BST1 ADP-ribosyl cyclase/cyclic ADP-ribose hydrolase in Macaca fascicularis

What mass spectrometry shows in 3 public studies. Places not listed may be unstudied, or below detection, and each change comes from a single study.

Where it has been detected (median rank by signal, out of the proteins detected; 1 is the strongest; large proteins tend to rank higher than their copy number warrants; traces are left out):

- liver  rank 1800 of 4300 (1 study)
- spinal cord  rank 2900 of 5200 (1 study)
- cerebral cortex  rank 3100 of 5300 (1 study)

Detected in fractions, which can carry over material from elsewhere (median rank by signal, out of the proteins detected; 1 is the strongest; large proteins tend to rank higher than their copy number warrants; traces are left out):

- cerebral cortex, synaptosomes  rank 2100 of 7900 (1 study)